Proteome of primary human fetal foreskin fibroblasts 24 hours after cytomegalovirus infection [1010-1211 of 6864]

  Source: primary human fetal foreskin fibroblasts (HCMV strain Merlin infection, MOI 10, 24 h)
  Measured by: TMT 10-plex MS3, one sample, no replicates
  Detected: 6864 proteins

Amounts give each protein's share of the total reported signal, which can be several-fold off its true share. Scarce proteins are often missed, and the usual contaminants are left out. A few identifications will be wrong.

  AGK | 0.025%
  UL98 from Human cytomegalovirus | 0.025%
  CARS1 | 0.025%
  GOSR2 | 0.025%
  UL71 from Human cytomegalovirus | 0.025%
  BTF3 | 0.025%
  PML | 0.025%
  LAMP1 | 0.025%
  RAP1BL | 0.025%
  PAPSS1 | 0.025%
  LTBP1 | 0.025%
  TXLNA | 0.025%
  NOC3L | 0.025%
  FTO | 0.025%
  CDK11B | 0.025%
  PI4KA | 0.025%
  PPM1G | 0.025%
  RRP15 | 0.025%
  WDR11 | 0.025%
  REEP5 | 0.025%
  RPLP2 | 0.025%
  SCPEP1 | 0.025%
  SPAG7 | 0.025%
  CTNNBL1 | 0.025%
  FHL2 | 0.025%
  RFTN1 | 0.025%
  PAFAH1B1 | 0.025%
  NUP50 | 0.025%
  CEMIP2 | 0.025%
  ACTR2 | 0.025%
  PIGT | 0.025%
  TM9SF3 | 0.025%
  RB1 | 0.025%
  PSMD6 | 0.025%
  STAU1 | 0.025%
  CPSF1 | 0.025%
  FYCO1 | 0.025%
  ATP6V1C1 | 0.025%
  SRI | 0.025%
  BUB3 | 0.024%
  MARS1 | 0.024%
  DCTN1 | 0.024%
  AFAP1 | 0.024%
  ICAM1 | 0.024%
  RAB18 | 0.024%
  KIF5B | 0.024%
  AFDN | 0.024%
  MRPL3 | 0.024%
  OGFOD1 | 0.024%
  ERGIC3 | 0.024%
  MFN1 | 0.024%
  RETSAT | 0.024%
  TPD52L2 | 0.024%
  ACOT9 | 0.024%
  SCAF8 | 0.024%
  SYNE3 | 0.024%
  CLTA | 0.024%
  UQCRC1 | 0.024%
  CAPZA1 | 0.024%
  DHX57 | 0.024%
  NT5C3A | 0.024%
  ETFA | 0.024%
  RPL30 | 0.024%
  LDHB | 0.024%
  LSG1 | 0.024%
  RAB13 | 0.024%
  GATD3 | 0.024%
  MANF | 0.024%
  MCMBP | 0.024%
  SCFD1 | 0.024%
  CFL2 | 0.024%
  CHCHD3 | 0.024%
  VPS11 | 0.024%
  EGFR | 0.024%
  WBP11 | 0.024%
  HSD17B12 | 0.024%
  PSMD14 | 0.024%
  FAM98A | 0.024%
  MX1 | 0.024%
  RBM15 | 0.024%
  NAPG | 0.024%
  VPS4B | 0.024%
  RPL34 | 0.024%
  SRSF10 | 0.024%
  WASHC5 | 0.024%
  CDC42BPA | 0.024%
  ZW10 | 0.024%
  NACA | 0.024%
  CAPZB | 0.024%
  AKAP8 | 0.024%
  SVIL | 0.024%
  ARPC2 | 0.024%
  CUX1 | 0.024%
  S100A10 | 0.024%
  NUP188 | 0.024%
  RAB8A | 0.024%
  HMGN2 | 0.024%
  MORC2 | 0.024%
  HDGF | 0.024%
  GK | 0.024%
  CANT1 | 0.024%
  FBLN1 | 0.024%
  RBM34 | 0.024%
  OGT | 0.023%
  MMP14 | 0.023%
  GTF3C4 | 0.023%
  DYNC1LI1 | 0.023%
  GNL2 | 0.023%
  FKBP8 | 0.023%
  PMPCB | 0.023%
  IDH3B | 0.023%
  WDR36 | 0.023%
  GSTO1 | 0.023%
  CHMP4B | 0.023%
  MAPK1 | 0.023%
  DPP7 | 0.023%
  HEXA | 0.023%
  ZC3H14 | 0.023%
  PSMD8 | 0.023%
  NUP54 | 0.023%
  RPS24 | 0.023%
  FSCN1 | 0.023%
  DHX38 | 0.023%
  AIMP1 | 0.023%
  PAPOLA | 0.023%
  SRP72 | 0.023%
  ATP5PD | 0.023%
  MTOR | 0.023%
  PEX14 | 0.023%
  RHOB | 0.023%
  G3BP2 | 0.023%
  MRPS22 | 0.023%
  ASH2L | 0.023%
  RIGI | 0.023%
  DDX41 | 0.023%
  SUPV3L1 | 0.023%
  AKAP8L | 0.023%
  ABCD3 | 0.023%
  NOL11 | 0.023%
  STAT3 | 0.023%
  RUVBL2 | 0.023%
  CUL3 | 0.023%
  ACAD9 | 0.023%
  DDOST | 0.023%
  TPM1 | 0.023%
  PHF3 | 0.023%
  EIF2A | 0.023%
  BANF1 | 0.023%
  ERO1A | 0.023%
  RARS2 | 0.023%
  MTCH1 | 0.023%
  MFGE8 | 0.023%
  CNN2 | 0.023%
  EIF2AK2 | 0.023%
  HLA-A | 0.023%
  PUS7 | 0.023%
  VPS33A | 0.023%
  PAPSS2 | 0.023%
  HSPB1 | 0.023%
  CD2AP | 0.023%
  WAPL | 0.023%
  VPS39 | 0.023%
  SIPA1L1 | 0.023%
  VPS26A | 0.023%
  CDC27 | 0.023%
  FKBP7 | 0.023%
  ATP1B3 | 0.022%
  ARID2 | 0.022%
  IMPDH2 | 0.022%
  NANS | 0.022%
  ALDH6A1 | 0.022%
  CTSC | 0.022%
  MYL6 | 0.022%
  RAB10 | 0.022%
  SMTN | 0.022%
  IWS1 | 0.022%
  EMD | 0.022%
  SEC24A | 0.022%
  NUCKS1 | 0.022%
  ANO10 | 0.022%
  DNAJC10 | 0.022%
  SLFN5 | 0.022%
  CPNE1 | 0.022%
  GRN | 0.022%
  GDI1 | 0.022%
  SCARB2 | 0.022%
  AP1B1 | 0.022%
  PGRMC2 | 0.022%
  USP5 | 0.022%
  DES | 0.022%
  RPL29 | 0.022%
  TPM4 | 0.022%
  EIF3M | 0.022%
  PAK1IP1 | 0.022%
  NIBAN2 | 0.022%
  FLOT1 | 0.022%
  HERC2 | 0.022%
  BTAF1 | 0.022%
  LMOD1 | 0.022%
  MICU1 | 0.022%
  LARP7 | 0.022%
  TIMM44 | 0.022%